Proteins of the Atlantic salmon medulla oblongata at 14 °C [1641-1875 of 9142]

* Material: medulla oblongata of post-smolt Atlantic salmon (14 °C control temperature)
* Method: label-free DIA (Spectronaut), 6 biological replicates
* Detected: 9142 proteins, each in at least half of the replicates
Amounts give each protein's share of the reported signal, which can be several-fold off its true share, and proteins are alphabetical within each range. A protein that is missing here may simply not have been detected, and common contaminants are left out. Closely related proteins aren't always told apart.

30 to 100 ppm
2A5E (Serine/threonine protein phosphatase 2A regulatory subunit); 4F2 (4F2 cell-surface antigen heavy chain); aacs (Acetoacetyl-CoA synthetase); ACPM (Acyl carrier protein); akap12 (A-kinase anchor protein 12 isoform X1); AMPB (Aminopeptidase B); ap3b2 (AP-3 complex subunit beta-2 isoform X1); arhgef1 (Rho guanine nucleotide exchange factor 1 isoform X1); atp2b2 (Calcium-transporting ATPase); ATPD (ATP synthase F1 subunit delta); CALR (Calreticulin); canx (Calnexin isoform X1).
casp3 (Caspase 3B); CATD (Cathepsin D); CDC37 (Hsp90 co-chaperone Cdc37); COPD (Coatomer subunit delta); COR1A (Coronin); coro1c (Coronin); CTNB1 (Catenin beta-1); DHPR (Dihydropteridine reductase); dnm1l (Dynamin-1-like protein isoform X1); EIF2A (Eukaryotic translation initiation factor 2A); enoph1 (Enolase-phosphatase E1); enpp6 (Ectonucleotide pyrophosphatase/phosphodiesterase family member 6 isoform X1).
erc1 (ELKS/Rab6-interacting/CAST family member 1 isoform X1); ESTD (S-formylglutathione hydrolase); faf2 (FAS-associated factor 2); FAHD1 (Fumarylacetoacetate hydrolase domain-containing protein 1); FLOT1 (Flotillin); flt2 (Flotillin); foxred1 (FAD-dependent oxidoreductase domain-containing protein 1 isoform X1); gbe1 (1,4-alpha-glucan-branching enzyme); GBG2 (Guanine nucleotide-binding protein subunit gamma); GDIR (Rho GDP-dissociation inhibitor 1); ggt7 (Glutathione hydrolase); gigyf1 (PERQ amino acid-rich with GYF domain-containing protein 1 isoform X1).
hapln1 (Hyaluronan and proteoglycan link protein 1); hexdc (beta-N-acetylhexosaminidase); hnrnpk (Heterogeneous nuclear ribonucleoprotein K); hnrpg (Heterogeneous nuclear ribonucleoprotein G isoform X1); HPBP1 (Hsp70-binding protein 1); HS90A (Heat shock protein 90-alpha 1); ILEU (Leukocyte elastase inhibitor); k0090 (ER membrane protein complex subunit 1); KCC1A (Calcium/calmodulin-dependent protein kinase type 1); LOC100136535 (Heterogeneous nuclear ribonucleoprotein A0); LOC100195817 (dTMP kinase); LOC100380675 (Neural cell adhesion molecule L1-like protein isoform X1).
LOC100380685 (Ectonucleotide pyrophosphatase/phosphodiesterase family member 2 isoform X1); LOC100380736 (Protein arginine N-methyltransferase 5); LOC100380848 (Serine/threonine-protein phosphatase); LOC106560346 (Proteasome subunit alpha type); LOC106560550 (Complement factor H-like); LOC106561595 (Kinesin-like protein KIF21A isoform X1); LOC106561878 (Bifunctional glutamate/proline--tRNA ligase-like isoform X1); LOC106561966 (26S protease regulatory subunit 6A-B-like isoform X1); LOC106562063 (Adenine phosphoribosyltransferase); LOC106562275 (Diphosphomevalonate decarboxylase); LOC106562888 (Amino acid transporter); LOC106562928 (Transitional endoplasmic reticulum ATPase).
LOC106564335 (4-hydroxy-2-oxoglutarate aldolase, mitochondrial-like); LOC106565051 (Cytochrome c1, heme protein, mitochondrial-like); LOC106565434 (Erythrocyte band 7 integral membrane protein-like isoform X1); LOC106565440 (Plasticin-like); LOC106565459 (Heterogeneous nuclear ribonucleoprotein A1-like isoform X1); LOC106565545 (Protein kinase C); LOC106565722 (Dolichyl-diphosphooligosaccharide--protein glycosyltransferase subunit 2); LOC106566384 (Guanine nucleotide-binding protein G(K) subunit alpha-like); LOC106566755 (Synapsin-2-like); LOC106566792 (Protein bassoon-like isoform X1); LOC106567000 (Disco-interacting protein 2 homolog B-A isoform X1); LOC106567210 (Proteasomal ubiquitin receptor ADRM1-like).
LOC106567410 (Calcium-transporting ATPase); LOC106567994 (Dehydrogenase/reductase SDR family member 11); LOC106568078 (Unconventional myosin-XVIIIa-like); LOC106568747 (phosphatidylinositol-4,5-bisphosphate 3-kinase); LOC106569002 (Coatomer subunit beta'-like); LOC106569974 (Sodium/potassium-transporting ATPase subunit alpha); LOC106570010 (Adaptin ear-binding coat-associated protein 1-like); LOC106570016 (Microtubule-actin cross-linking factor 1-like isoform X1); LOC106570068 (Carnitine O-acetyltransferase-like); LOC106570467 (Protein-serine/threonine kinase); LOC106570522 (3-hydroxyisobutyrate dehydrogenase); LOC106570810 (Transcriptional activator protein Pur-beta-like).
LOC106571213 (Melanoma inhibitory activity protein 3-like isoform X1); LOC106571529 (Protein enabled homolog); LOC106572092 (Inositol 1,4,5-trisphosphate receptor); LOC106572368 (Plexin-A1-like isoform X1); LOC106572732 (Sodium channel protein); LOC106572885 (Ethylmalonyl-CoA decarboxylase-like); LOC106573085 (Contactin-1a-like); LOC106573423 (DnaJ homolog subfamily A member 2-like); LOC106573576 (Phosphatidylinositol 4-phosphate 5-kinase type-1 gamma-like isoform X1); LOC106574304 ([tau protein] kinase); LOC106574392 (Ladderlectin-like); LOC106574758 (Kinesin heavy chain isoform 5C-like).
LOC106575216 (Growth/differentiation factor 8); LOC106575301 (Sodium channel protein); LOC106575376 (UDP-glucose:glycoprotein glucosyltransferase 1-like isoform X1); LOC106575822 (LanC-like protein 1); LOC106577224 (Neurofilament heavy polypeptide-like); LOC106577251 (Eukaryotic translation initiation factor 4E-like isoform X1); LOC106577556 (Eukaryotic translation initiation factor 5A); LOC106577952 (Astrocytic phosphoprotein PEA-15); LOC106578137 (4F2 cell-surface antigen heavy chain-like isoform X1); LOC106578327 (Eukaryotic translation initiation factor 3 subunit C); LOC106578374 (TRAF2 and NCK-interacting protein kinase-like isoform X1); LOC106579321 (Unconventional myosin-Id-like).
LOC106579549 (alanine transaminase); LOC106579786 (Endonuclease domain-containing 1 protein-like); LOC106580288 (CREB-regulated transcription coactivator 2-like isoform X1); LOC106580517 (Serine/threonine-protein phosphatase); LOC106580533 (Tenascin-like isoform X1); LOC106581456 (GMP synthase (glutamine-hydrolyzing)); LOC106581512 (Aldehyde dehydrogenase); LOC106581836 (ubiquitinyl hydrolase 1); LOC106582340 (Neuroglobin-like); LOC106582765 (GDH/6PGL endoplasmic bifunctional protein-like); LOC106582918 (Cytochrome b-c1 complex subunit 1, mitochondrial-like); LOC106583006 (Rap1 GTPase-activating protein 1-like isoform X1).
LOC106583688 (Vesicle-associated membrane protein-associated protein B-like); LOC106584046 (dimethylargininase); LOC106584354 (non-specific serine/threonine protein kinase); LOC106585108 (Phosphatidate cytidylyltransferase); LOC106585457 (Prostaglandin E synthase 2); LOC106585483 (Translational activator GCN1-like); LOC106585601 (AP2-associated protein kinase 1-like isoform X1); LOC106585705 (26S proteasome non-ATPase regulatory subunit 12-like); LOC106585937 (Phosphate transporter); LOC106586326 (Dynein light intermediate chain); LOC106587066 (Src substrate cortactin-like isoform X1); LOC106587288 (Cadherin-11-like).
LOC106587331 (AP-1 complex subunit gamma); LOC106588321 (Interleukin enhancer-binding factor 2 homolog); LOC106588328 (Protein disulfide-isomerase); LOC106588686 (PHD finger protein 14-like isoform X1); LOC106588808 (Dynein light intermediate chain); LOC106589091 (Protein FAM49A-like); LOC106589122 (Protein FAM91A1 isoform X1); LOC106589661 (PiggyBac transposable element-derived protein 5-like); LOC106590181 (Gamma-adducin-like isoform X1); LOC106590342 (Band 4.1-like protein 3 isoform X1); LOC106593712 (OX-2 membrane glycoprotein-like); LOC106595901 (Protein kinase C).
LOC106597631 (Calcium/calmodulin-dependent protein kinase type II subunit delta-like); LOC106599073 (Fascin-like); LOC106599303 (Contactin-associated protein-like 2); LOC106600402 (Peroxiredoxin-1-like); LOC106601193 (UV excision repair protein RAD23); LOC106601651 (Hydroxyacylglutathione hydrolase isoform X1); LOC106601752 (G-protein coupled receptor family C group 5 member B-like); LOC106602086 (Ankyrin-2-like); LOC106602758 (Leucine-rich repeat transmembrane neuronal protein 1-like); LOC106603140 (EH domain-containing protein 1-like); LOC106603279 (Unconventional myosin-XVIIIa-like isoform X1); LOC106603296 (Non-POU domain-containing octamer-binding protein-like isoform X1).
LOC106603362 (Platelet-activating factor acetylhydrolase IB subunit beta-like); LOC106603456 (Protein-serine/threonine kinase); LOC106603877 (Transcription elongation regulator 1-like); LOC106604228 (Heat shock 70 kDa protein 4-like isoform X1); LOC106604323 (ribose-phosphate diphosphokinase); LOC106604399 (Transcriptional activator protein Pur-alpha-like); LOC106604709 (Atlastin-3-like); LOC106604941 (Heterogeneous nuclear ribonucleoprotein A0-like); LOC106605321 (Hyaluronan and proteoglycan link protein 2-like); LOC106605341 (Chondroitin sulfate proteoglycan 5-like isoform X1); LOC106605405 (Endonuclease domain-containing 1 protein-like); LOC106605687 (Apolipoprotein A-II).
LOC106606880 (TBC1 domain family member 17-like); LOC106607298 (Serine/threonine-protein phosphatase 2A 55 kDa regulatory subunit B); LOC106607754 (Protein LEG1 homolog); LOC106607944 (Clathrin coat assembly protein AP180-like isoform X1); LOC106608134 (Serine/threonine protein phosphatase 2A regulatory subunit); LOC106608267 (Regulator of G-protein signaling 6-like); LOC106608577 (Neurofilament medium polypeptide-like); LOC106608593 (RNA-binding protein 4.1-like isoform X1); LOC106609735 (Membrane-associated progesterone receptor component 1-like); LOC106610956 (Eukaryotic translation initiation factor 5); LOC106611329 (Microtubule-associated protein RP/EB family member 3-like); LOC106611514 (Septin).
LOC106611715 (Transmembrane protein 35-like); LOC106611802 (Saxitoxin and tetrodotoxin-binding protein 1-like); LOC106611940 (Heterogeneous nuclear ribonucleoprotein A/B-like isoform X2); LOC106612293 (Serine/arginine-rich splicing factor 2-like); LOC106612563 (Glutathione S-transferase); LOC106612729 (FXYD domain-containing ion transport regulator); LOC106612789 (Serine/arginine-rich splicing factor 1B-like); LOC106613311 (Aldehyde dehydrogenase); LOC106613685 (Calreticulin); LOC106613775 (Dual specificity mitogen-activated protein kinase kinase 2); LOC106613806 (AP-3 complex subunit delta-1-like isoform X1); lrrc47 (Leucine-rich repeat-containing protein 47).
lyrm4a (LYR motif-containing protein 4A); MAON (Malic enzyme); mapre2 (Microtubule-associated protein RP/EB family member 2 isoform X1); MGST3 (Microsomal glutathione S-transferase 3); negr1 (Neuronal growth regulator 1 isoform X1); nme1 (Nucleoside diphosphate kinase); nudt12 (NAD-capped RNA hydrolase NUDT12); NUDT5 (ADP-sugar pyrophosphatase); P5CS (Delta-1-pyrroline-5-carboxylate synthase); pdpr (Pyruvate dehydrogenase phosphatase regulatory subunit, mitochondrial); PECR (Peroxisomal trans-2-enoyl-CoA reductase); PGP (Phosphoglycolate phosphatase).
pgrmc2 (Membrane-associated progesterone receptor component 2); PLAP (Phospholipase A-2-activating protein); PLPP (Pyridoxal phosphate phosphatase); pmvk (Phosphomevalonate kinase); ppid (Peptidyl-prolyl cis-trans isomerase D-like); ppp1cc (Serine/threonine-protein phosphatase); ppp2r5b (Serine/threonine protein phosphatase 2A regulatory subunit); PROF2 (Profilin); PSA6 (Proteasome subunit alpha type); psmd6 (26S proteasome non-ATPase regulatory subunit 6); pvrl1 (Nectin-1); RLA2 (60S acidic ribosomal protein P2).
rpl38 (60S ribosomal protein L38); rps29 (40S ribosomal protein S29); rps3a (Small ribosomal subunit protein eS1); RS3 (DNA-(apurinic or apyrimidinic site) lyase); RS9 (40S ribosomal protein S9); rufy2 (RUN and FYVE domain-containing protein 2 isoform X1); S10I (Protein S100); SC61G (Protein transport protein Sec61 subunit gamma); SCO1 (Protein SCO1 homolog, mitochondrial-like); slc7a3 (Cationic amino acid transporter 3); TCP4 (Activated RNA polymerase II transcriptional coactivator p15); tjp1 (Tight junction protein ZO-1 isoform X1).
TMED9 (Transmembrane emp24 domain-containing protein 9); TMM33 (Transmembrane protein 33); tsn (Translin); UB2V2 (Ubiquitin-conjugating enzyme E2 variant 2); UBC12 (NEDD8-conjugating enzyme Ubc12); ube2l3 (Ubiquitin-conjugating enzyme E2 L3); yars (Tyrosine--tRNA ligase).